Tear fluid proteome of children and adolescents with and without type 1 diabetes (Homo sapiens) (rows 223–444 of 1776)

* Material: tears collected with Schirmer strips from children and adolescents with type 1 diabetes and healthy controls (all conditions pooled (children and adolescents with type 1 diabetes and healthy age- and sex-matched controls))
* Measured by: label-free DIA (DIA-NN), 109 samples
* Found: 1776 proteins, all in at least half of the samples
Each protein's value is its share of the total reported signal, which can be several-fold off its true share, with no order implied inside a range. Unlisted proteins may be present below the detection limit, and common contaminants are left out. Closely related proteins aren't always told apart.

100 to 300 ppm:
gene_name	protein
ACTG2	Actin, gamma-enteric smooth muscle
ARHGDIA	Rho GDP-dissociation inhibitor 1
ARPC4	Actin-related protein 2/3 complex subunit 4
AZU1	Azurocidin
CDC42	Cell division control protein 42 homolog
CRIP1	Cysteine-rich protein 1
EIF5A	Eukaryotic translation initiation factor 5A-1
FBP1	Fructose-1,6-bisphosphatase 1
GLOD4	Glyoxalase domain-containing protein 4
H1-5	Histone H1.5
HSP90AB1	Heat shock protein HSP 90-beta
IGHV3-43D	Immunoglobulin heavy variable 3-43D
LTA4H	Leukotriene A-4 hydrolase
MUC7	Mucin-7
PTMA	Prothymosin alpha
SORD	Sorbitol dehydrogenase
UBA1	Ubiquitin-like modifier-activating enzyme 1
YWHAG	14-3-3 protein gamma

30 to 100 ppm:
gene_name	protein
ABCB6	ATP-binding cassette sub-family B member 6
ABHD14B	Putative protein-lysine deacylase ABHD14B
ACTR1B/ACTR1A	Beta-centractin
ACTR2	Actin-related protein 2
ADH1B/ADH1C	All-trans-retinol dehydrogenase [NAD(+)] ADH1B
ADH5	Alcohol dehydrogenase class-3
ADSS2	Adenylosuccinate synthetase isozyme 2
AHCY	Adenosylhomocysteinase
AHNAK	Neuroblast differentiation-associated protein AHNAK
AHSG	Alpha-2-HS-glycoprotein
AKR1C3/AKR1C2/AKR1C1	Aldo-keto reductase family 1 member C3
ALDH9A1	4-trimethylaminobutyraldehyde dehydrogenase
AMY1B/AMY1C/AMY1A	Alpha-amylase 1B
ANG	Angiogenin
ANXA3	Annexin A3
ANXA7	Annexin A7
APOH	Beta-2-glycoprotein 1
APRT	Adenine phosphoribosyltransferase
ARF3/ARF1	ADP-ribosylation factor 3
ARPC1B	Actin-related protein 2/3 complex subunit 1B
ASAH1	Acid ceramidase
ATP1A1	Sodium/potassium-transporting ATPase subunit alpha-1
ATP1B1	Sodium/potassium-transporting ATPase subunit beta-1
ATP5F1A	ATP synthase F(1) complex subunit alpha, mitochondrial
ATP5F1B	ATP synthase F(1) complex subunit beta, mitochondrial
ATP6V1A	V-type proton ATPase catalytic subunit A
ATP6V1E1	V-type proton ATPase subunit E 1
BCAS1	Breast carcinoma-amplified sequence 1
C4A/C4B	Complement C4-A
CALR	Calreticulin
CALU	Calumenin
CAMP	Cathelicidin antimicrobial peptide
CAND1	Cullin-associated NEDD8-dissociated protein 1
CAPN2	Calpain-2 catalytic subunit
CAPZA1	F-actin-capping protein subunit alpha-1
CCT4	T-complex protein 1 subunit delta
CCT6A	T-complex protein 1 subunit zeta
CCT7	T-complex protein 1 subunit eta
CCT8	T-complex protein 1 subunit theta
CD14	Monocyte differentiation antigen CD14
CD59	CD59 glycoprotein
CD63	CD63 antigen
CD9	CD9 antigen
CFH	Complement factor H
CHMP1B	Charged multivesicular body protein 1b
CLTC	Clathrin heavy chain 1
CMPK1	UMP-CMP kinase
COMT	Catechol O-methyltransferase
CORO1A	Coronin-1A
CPPED1	Serine/threonine-protein phosphatase CPPED1
CRIP2	Cysteine-rich protein 2
CST5	Cystatin-D
CTPS1	CTP synthase 1
CTSC	Dipeptidyl peptidase 1
CTSG	Cathepsin G
CTSH	Pro-cathepsin H
CTSL	Procathepsin L
CTSS	Cathepsin S
CTSZ	Cathepsin Z
CTTN	Src substrate cortactin
CYCS	Cytochrome c
DNAH1	Dynein axonemal heavy chain 1
DPP3	Dipeptidyl peptidase 3
DPP4	Dipeptidyl peptidase 4
EIF4H	Eukaryotic translation initiation factor 4H
EIF6	Eukaryotic translation initiation factor 6
EML2	Echinoderm microtubule-associated protein-like 2
EPS8L2	Epidermal growth factor receptor kinase substrate 8-like protein 2
ERAP1	Endoplasmic reticulum aminopeptidase 1
F5	Coagulation factor V
FBP2/FBP1	Fructose-1,6-bisphosphatase isozyme 2
G6PD	Glucose-6-phosphate 1-dehydrogenase
GALM	Galactose mutarotase
GANAB	Neutral alpha-glucosidase AB
GBP1	Guanylate-binding protein 1
GC	Vitamin D-binding protein
GFPT1	Glutamine--fructose-6-phosphate aminotransferase [isomerizing] 1
GFUS	GDP-L-fucose synthase
GGCT	Gamma-glutamylcyclotransferase
GLG1	Golgi apparatus protein 1
GOLM1	Golgi membrane protein 1
GPD1L	Glycerol-3-phosphate dehydrogenase 1-like protein
GPX1	Glutathione peroxidase 1
GPX3	Glutathione peroxidase 3
GSDMD	Gasdermin-D
GSS	Glutathione synthetase
GSTA1/GSTA2	Glutathione S-transferase A1
H1-0	Histone H1.0
HEBP2	Heme-binding protein 2
HMGB1	High mobility group protein B1
HNRNPA2B1	Heterogeneous nuclear ribonucleoproteins A2/B1
HNRNPD	Heterogeneous nuclear ribonucleoprotein D0
HSP90B1	Endoplasmin
HTRA1	Serine protease HTRA1
IGHV1-45	Immunoglobulin heavy variable 1-45
IGHV2-5	Immunoglobulin heavy variable 2-5
IGHV3-64D	Immunoglobulin heavy variable 3-64D
IGHV4OR15-8	Immunoglobulin heavy variable 4/OR15-8 (non-functional)
IGHV5-10-1	Immunoglobulin heavy variable 5-10-1
IGKV1-17	Immunoglobulin kappa variable 1-17
IGKV1-6/IGKV1-17	Immunoglobulin kappa variable 1-6
IGKV1-8	Immunoglobulin kappa variable 1-8
IGKV3D-15	Immunoglobulin kappa variable 3D-15
IGKV3D-20/IGKV3-20	Immunoglobulin kappa variable 3D-20
IGKV6-21	Immunoglobulin kappa variable 6-21
IGLV2-18	Immunoglobulin lambda variable 2-18
IGLV2-23	Immunoglobulin lambda variable 2-23
IGLV3-16/IGLV3-10	Immunoglobulin lambda variable 3-16
IGLV3-9	Immunoglobulin lambda variable 3-9
KNG1	Kininogen-1
KPNB1	Importin subunit beta-1
LDHB	L-lactate dehydrogenase B chain
LYPLA1	Acyl-protein thioesterase 1
MAPK3	Mitogen-activated protein kinase 3
MPO	Myeloperoxidase
MSN	Moesin
MUCL1	Mucin-like protein 1
MVP	Major vault protein
MYL6B/MYL6	Myosin light chain 6B
NAMPT	Nicotinamide phosphoribosyltransferase
NANS	N-acetylneuraminate-9-phosphate synthase
NAPRT	Nicotinate phosphoribosyltransferase
NIBAN1	Protein Niban 1
NIBAN2	Protein Niban 2
NME2	Nucleoside diphosphate kinase B
NPC2	NPC intracellular cholesterol transporter 2
NPEPPS	Puromycin-sensitive aminopeptidase
NPM1	Nucleophosmin
NSFL1C	NSFL1 cofactor p47
NUCB2	Nucleobindin-2
ODAD4	Outer dynein arm-docking complex subunit 4
P4HB	Protein disulfide-isomerase
PARK7	Parkinson disease protein 7
PCBP1	Poly(rC)-binding protein 1
PCBP2	Poly(rC)-binding protein 2
PDCD10	Programmed cell death protein 10
PDCD6IP	Programmed cell death 6-interacting protein
PDXK	Pyridoxal kinase
PFKL	ATP-dependent 6-phosphofructokinase, liver type
PFN2	Profilin-2
PGM1	Phosphoglucomutase-1
PLG	Plasminogen
PLIN3	Perilipin-3
PLOD1	Procollagen-lysine,2-oxoglutarate 5-dioxygenase 1
PLS3	Plastin-3
PPP1CB	Serine/threonine-protein phosphatase PP1-beta catalytic subunit
PPP1CC/PPP1CA/PPP1CB	Serine/threonine-protein phosphatase PP1-gamma catalytic subunit
PPP2R1A	Serine/threonine-protein phosphatase 2A 65 kDa regulatory subunit A alpha isoform
PRKCSH	Glucosidase 2 subunit beta
PRSS8	Prostasin
PSAP	Prosaposin
PSMA2	Proteasome subunit alpha type-2
PSMA3	Proteasome subunit alpha type-3
PSMA4	Proteasome subunit alpha type-4
PSMA6	Proteasome subunit alpha type-6
PSMA7	Proteasome subunit alpha type-7
PSMB1	Proteasome subunit beta type-1
PSMB9	Proteasome subunit beta type-9
PSME1	Proteasome activator complex subunit 1
PSME2	Proteasome activator complex subunit 2
PTGR1	Prostaglandin reductase 1
PYGL	Glycogen phosphorylase, liver form
QSOX1	Sulfhydryl oxidase 1
RAB11B	Ras-related protein Rab-11B
RAB25	Ras-related protein Rab-25
RAP1B/RAP1A	Ras-related protein Rap-1b
RHOA	Transforming protein RhoA
RNH1	Ribonuclease inhibitor
RNPEP	Aminopeptidase B
RPS14	Small ribosomal subunit protein uS11
RPS19	Small ribosomal subunit protein eS19
RPS3	Small ribosomal subunit protein uS3
RPS5	Small ribosomal subunit protein uS7
SAMHD1	Deoxynucleoside triphosphate triphosphohydrolase SAMHD1
SCIN	Scinderin
SDF4	45 kDa calcium-binding protein
SERPINB5	Serpin B5
SERPING1	Plasma protease C1 inhibitor
SH3BGRL3	SH3 domain-binding glutamic acid-rich-like protein 3
SHMT1	Serine hydroxymethyltransferase, cytosolic
SLC25A3	Solute carrier family 25 member 3
SLC25A5/SLC25A6	ADP/ATP translocase 2
SLC34A2	Sodium-dependent phosphate transport protein 2B
SMC3	Structural maintenance of chromosomes protein 3
SNX12	Sorting nexin-12
SOD1	Superoxide dismutase [Cu-Zn]
SPARCL1	SPARC-like protein 1
ST13	Hsc70-interacting protein
STIP1	Stress-induced-phosphoprotein 1
STOM	Stomatin
TNFSF13	Tumor necrosis factor ligand superfamily member 13
TP53I3	Quinone oxidoreductase PIG3
TPM3/TPM4	Tropomyosin alpha-3 chain
TUBA1B/TUBA1A/TUBA1C	Tubulin alpha-1B chain
TYMP	Thymidine phosphorylase
UBE2L3	Ubiquitin-conjugating enzyme E2 L3
UGP2	UTP--glucose-1-phosphate uridylyltransferase
UPK3BL1/UPK3BL2	Uroplakin-3b-like protein 1
VCL	Vinculin
VCP	Transitional endoplasmic reticulum ATPase
VTN	Vitronectin
WARS1	Tryptophan--tRNA ligase, cytoplasmic
YWHAQ	14-3-3 protein theta
ZNF185	Zinc finger protein 185